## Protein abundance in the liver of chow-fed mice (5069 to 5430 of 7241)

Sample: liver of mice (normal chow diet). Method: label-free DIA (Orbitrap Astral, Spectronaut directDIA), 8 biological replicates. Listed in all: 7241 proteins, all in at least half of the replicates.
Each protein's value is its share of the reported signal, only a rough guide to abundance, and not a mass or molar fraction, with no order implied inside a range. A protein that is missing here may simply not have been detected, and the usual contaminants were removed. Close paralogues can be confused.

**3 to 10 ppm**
- Abhd2 [Q9QXM0]
- Abi2 [P62484]
- Acbd6 [Q9D061]
- Adat3 [Q6PAT0]
- Adgrg3 [Q8R0T6]
- Aftph [Q80WT5]
- Agpat4 [Q8K4X7]
- Agps [Q8C0I1]
- Aif1 [O70200]
- Airim [Q499E6]
- Akap12 [Q9WTQ5]
- Akap9 [Q70FJ1]
- Alg12 [Q8VDB2]
- Alg14 [Q9D081]
- Ampd1 [Q3V1D3]
- Anapc1 [P53995]
- Anapc4 [Q91W96]
- Ankmy2 [Q3TPE9]
- Ankrd49 [Q8VE42]
- Anks1a [P59672]
- Ap3s1 [Q9DCR2]
- Ap4m1 [Q9JKC7]
- Ap4s1 [Q9WVL1]
- Aplf [Q9D842]
- Appl2 [Q8K3G9]
- Arb2a [Q3TNH5]
- Arfrp1 [Q8BXL7]
- Arhgap12 [Q8C0D4]
- Arhgap29 [Q8CGF1]
- Arhgef40 [Q3UPH7]
- Arhgef6 [Q8K4I3]
- Arsg [Q3TYD4]
- Arsk [Q9D2L1]
- Atp8a1 [P70704]
- Aven [Q9D9K3]
- B4galt5 [Q9JMK0]
- B4galt7 [Q8R087]
- Bacc1 [Q9DCT6]
- Bcam [Q9R069]
- Bclaf1 [Q8K019]
- Brat1 [Q8C3R1]
- C2 [P21180]
- C9 [P06683]
- Caap1 [Q8VDY9]
- Cadm3 [Q99N28]
- Cadps2 [Q8BYR5]
- Camsap2 [Q8C1B1]
- Carm1 [Q9WVG6]
- Ccdc127 [Q3TC33]
- Ccdc43 [Q9CR29]
- Ccdc9 [Q8VC31]
- Ccdc91 [Q9D8L5]
- Ccnh [Q61458]
- Ccnyl1 [D3YUJ3]
- Cdadc1 [Q8BMD5]
- Cdc40 [Q9DC48]
- Cdk12 [Q14AX6]
- Cdkn2c [Q60772]
- Cebpz [P53569]
- Cebpzos [Q8BTE5]
- Cep104 [Q80V31]
- Cfdp1 [O88271]
- Cggbp1 [Q8BHG9]
- Clasp2 [Q8BRT1]
- Clec16a [Q80U30]
- Clic5 [Q8BXK9]
- Cnn2 [Q08093]
- Cnnm3 [Q32NY4]
- Cnot8 [Q9D8X5]
- Coil [Q5SU73]
- Commd1 [Q8K4M5]
- Cox17 [P56394]
- Cpeb4 [Q7TN98]
- Cr1l [Q64735]
- Crppa [Q5RJG7]
- Cry1 [P97784]
- Cyb5r1 [Q9DB73]
- Cyp2a4 [P15392]
- Dab2ip [Q3UHC7]
- Dapk2 [Q8VDF3]
- Dcun1d3 [Q8K0V2]
- Ddhd1 [Q80YA3]
- Dennd1a [Q8K382]
- Dennd6a [Q8BH65]
- Dhx8 [A2A4P0]
- Dimt1 [Q9D0D4]
- Dnaaf10 [Q8BGF3]
- Dnajb14 [Q149L6]
- Dnajb9 [Q9QYI6]
- Dnajc24 [Q91ZF0]
- Dnmt1 [P13864]
- Dusp12 [Q9D0T2]
- Dvl1 [P51141]
- Edem2 [Q8BJT9]
- Eef2k [O08796]
- Eno3 [P21550]
- Epg5 [Q80TA9]
- Epha2 [Q03145]
- Ercc2 [O08811]
- Etfbkmt [Q80ZM3]
- Exoc6 [Q8R313]
- Exoc6b [A6H5Z3]
- Exosc5 [Q9CRA8]
- F7 [P70375]
- F8a1 [Q00558]
- Faim [Q9WUD8]
- Fam120c [Q8C3F2]
- Fam20a [Q8CID3]
- Fam241b [Q9D882]
- Fam3a [Q9D8T0]
- Fbxo21 [Q8VDH1]
- Fbxo38 [Q8BMI0]
- Fen1 [P39749]
- Fibp [Q9JI19]
- Fig4 [Q91WF7]
- Fmod [P50608]
- Fnbp1 [Q80TY0]
- Foxk1 [P42128]
- Galc [P54818]
- Galnt1 [O08912]
- Gatm [Q9D964]
- Gcgr [Q61606]
- Gdpd4 [Q3TT99]
- Gga2 [Q6P5E6]
- Gna12 [P27600]
- Gnb1 [P62874]
- Gnl3 [Q8CI11]
- Gnpda2 [Q9CRC9]
- Golga3 [P55937]
- Golga5 [Q9QYE6]
- Gpx7 [Q99LJ6]
- Grn [P28798]
- Gtf2e2 [Q9D902]
- Gtf2f1 [Q3THK3]
- Gtf2h2 [Q9JIB4]
- Gtf2h3 [Q8VD76]
- H2-Aa [P14434]
- Hamp2/Hamp [Q80T19]
- Hbb-bh1 [P04444]
- Hdgfl3 [Q9JMG7]
- Hfe [P70387]
- Hlcs [Q920N2]
- Homer1 [Q9Z2Y3]
- Hs2st1 [Q8R3H7]
- Ifitm3 [Q9CQW9]
- Ifnar2 [O35664]
- Igfbp7 [Q61581]
- Il6st [Q00560]
- Imp3 [Q921Y2]
- Ints8 [Q80V86]
- Ints9 [Q8K114]
- Iqsec2 [Q5DU25]
- Itga2 [Q62469]
- Itga2b [Q9QUM0]
- Itpr3 [P70227]
- Jmjd6 [Q9ERI5]
- Kbtbd11 [Q8BNW9]
- Kct2 [Q8K201]
- Kifbp [Q6ZPU9]
- Klhdc7a [A2APT9]
- Klhl22 [Q99JN2]
- Klhl25 [Q8R2P1]
- Kxd1 [Q80XH1]
- Lama2 [Q60675]
- Ldb3 [Q9JKS4]
- Ldlrap1 [Q8C142]
- Leo1 [Q5XJE5]
- Lias [Q99M04]
- Lmbrd2 [Q8C561]
- Lrmda [Q9D9B4]
- Lrrc8d [Q8BGR2]
- Lyrm7 [Q9DA03]
- Lyve1 [Q8BHC0]
- Man1b1 [A2AJ15]
- Map3k20 [Q9ESL4]
- Mapkapk2 [P49138]
- Mbd2 [Q9Z2E1]
- Mbd3 [Q9Z2D8]
- Mcl1 [P97287]
- Me2 [Q99KE1]
- Meak7 [Q8K0P3]
- Med23 [Q80YQ2]
- Med30 [Q9CQI9]
- Med9 [Q8VCS6]
- Mettl16 [Q9CQG2]
- Mfsd10 [Q9D2V8]
- Micu2 [Q8CD10]
- Mkln1 [O89050]
- Mrgbp [Q9DAT2]
- Mrpl35 [Q9CQL6]
- Mrps11 [Q9DCA2]
- Mta1 [Q8K4B0]
- Mtfmt [Q9D799]
- Mtg1 [Q8R2R6]
- Mthfd1l [Q3V3R1]
- Mtif3 [Q9CZD5]
- Myo5b [P21271]
- Myot [Q9JIF9]
- Narf [Q9CYQ7]
- Ndor1 [A2AI05]
- Nedd4l [Q8CFI0]
- Nek6 [Q9ES70]
- Nelfa [Q8BG30]
- Nelfe [P19426]
- Neo1 [P97798]
- Nkiras2 [Q9CR56]
- Nob1 [Q8BW10]
- Nol11 [Q8BJW5]
- Nop9 [Q8BMC4]
- Nosip [Q9D6T0]
- Nr1d1 [Q3UV55]
- Nrm [Q8VC65]
- Nrp1 [P97333]
- Nsun6 [Q7TS68]
- Ogn [Q62000]
- Ormdl3 [Q9CPZ6]
- Otud7b [B2RUR8]
- Ovca2 [Q9D7E3]
- Pak1ip1 [Q9DCE5]
- Pak4 [Q8BTW9]
- Papola [Q61183]
- Patl1 [Q3TC46]
- Paxx [Q8K0Y7]
- Pbrm1 [Q8BSQ9]
- Pcmtd2 [Q8BHD8]
- Pcnt [P48725]
- Pdrg1 [P59048]
- Pet117 [P0DJF2]
- Pgm5 [Q8BZF8]
- Phactr4 [Q501J7]
- Phgdh [Q61753]
- Pih1d1 [Q9CQJ2]
- Pikfyve [Q9Z1T6]
- Pitpnm2 [Q6ZPQ6]
- Plek [Q9JHK5]
- Plekhf1 [Q3TB82]
- Plin1 [Q8CGN5]
- Pno1 [Q9CPS7]
- Polr1f [Q78WZ7]
- Polr2d [Q9D7M8]
- Polr2e [Q80UW8]
- Pomt1 [Q8R2R1]
- Ppan [Q91YU8]
- Ppm1l [Q8BHN0]
- Ppp1r12c [Q3UMT1]
- Ppp1r8 [Q8R3G1]
- Ppp6r2 [Q8R3Q2]
- Prkcd [P28867]
- Prmt8 [Q6PAK3]
- Prmt9 [Q3U3W5]
- Prpf3 [Q922U1]
- Psmg4 [P0C7N9]
- Pum3 [Q8BKS9]
- Pwp1 [Q99LL5]
- Q6PIU9, Uncharacterized protein FLJ45252 homolog
- Q91Z58, Uncharacterized protein C6orf132 homolog
- Q99KU6, Bombesin receptor-activated protein C6orf89 homolog
- Q9D9H8, Mitochondrial protein C2orf69 homolog
- Qrich1 [Q3UA37]
- Qsox2 [Q3TMX7]
- Qtrt1 [Q9JMA2]
- Rab20 [P35295]
- Rab27b [Q99P58]
- Rab35 [Q6PHN9]
- Rad50 [P70388]
- Raf1 [Q99N57]
- Ranbp3 [Q9CT10]
- Rasa3 [Q60790]
- Rbbp7 [Q60973]
- Rbm12b2 [Q66JV4]
- Rbm28 [Q8CGC6]
- Rcc1l [Q9CYF5]
- Rcor1 [Q8CFE3]
- Rfc4 [Q99J62]
- Rgl2 [Q61193]
- Rhbdd2 [Q8VEK2]
- Riox2 [Q8CD15]
- Rlig1 [Q8BHN7]
- Rmnd5a [Q80YQ8]
- Rnaseh2a [Q9CWY8]
- Rnf130 [Q8VEM1]
- Rnf40 [Q3U319]
- Robo1 [O89026]
- Rrp1 [P56183]
- S100a16 [Q9D708]
- Sap130 [Q8BIH0]
- Saraf [Q8R3Q0]
- Saysd1 [Q8K190]
- Sdhaf4 [Q8BTE0]
- Sema4a [Q62178]
- Serac1 [Q3U213]
- Sgcd [P82347]
- Sh3pxd2a [O89032]
- Sirt4 [Q8R216]
- Slain2 [Q8CI08]
- Slc25a46 [Q9CQS4]
- Slc30a10 [Q3UVU3]
- Slc38a7 [Q8BWH0]
- Slc3a1 [Q91WV7]
- Slc47a1 [Q8K0H1]
- Slc4a10 [Q5DTL9]
- Slc9a1 [Q61165]
- Slfn5 [Q8CBA2]
- Smad4 [P97471]
- Smg5 [Q6ZPY2]
- Snx30 [Q8CE50]
- Snx33 [Q4VAA7]
- Snx8 [Q8CFD4]
- Sowahb [Q8BZW2]
- Spart [Q8R1X6]
- Spg21 [Q9CQC8]
- Srgap2 [Q91Z67]
- Ssu72 [Q9CY97]
- Stk16 [O88697]
- Stk38l [Q7TSE6]
- Syf2 [Q9D198]
- Syne2 [Q6ZWQ0]
- Tango6 [Q8C3S2]
- Tarbp1 [E9Q368]
- Tbc1d5 [Q80XQ2]
- Tbl3 [Q8C4J7]
- Tent4b [Q68ED3]
- Tfb2m [Q3TL26]
- Tfcp2 [Q9ERA0]
- Thnsl1 [Q8BH55]
- Tle3 [Q08122]
- Tmem168 [Q91VX9]
- Tmem222 [Q8BVA2]
- Tmub2 [Q3V209]
- Tmx4 [Q8C0L0]
- Tomm20 [Q9DCC8]
- Top1mt [Q8R4U6]
- Trappc9 [Q3U0M1]
- Treml1 [Q8K558]
- Trex1 [Q91XB0]
- Trim56 [Q80VI1]
- Triobp [Q99KW3]
- Trpc4ap [Q9JLV2]
- Ttl [P38585]
- Tubgcp3 [P58854]
- Tubgcp4 [Q9D4F8]
- Ube2e3 [P52483]
- Ube2f [Q9CY34]
- Ube3b [Q9ES34]
- Usp25 [P57080]
- Usp6nl [Q80XC3]
- Utp18 [Q5SSI6]
- Utp3 [Q9JI13]
- Uvrag [Q8K245]
- Virma [A2AIV2]
- Vps50 [Q8CI71]
- Wdfy2 [Q8BUB4]
- Wdr44 [Q6NVE8]
- Wdr73 [Q9CWR1]
- Wdr82 [Q8BFQ4]
- Wdtc1 [Q80ZK9]
- Xpc [P51612]
- Xylt2 [Q9EPL0]
- Ybx3 [Q9JKB3]
- Yod1 [Q8CB27]
- Yrdc [Q3U5F4]
- Zhx2 [Q8C0C0]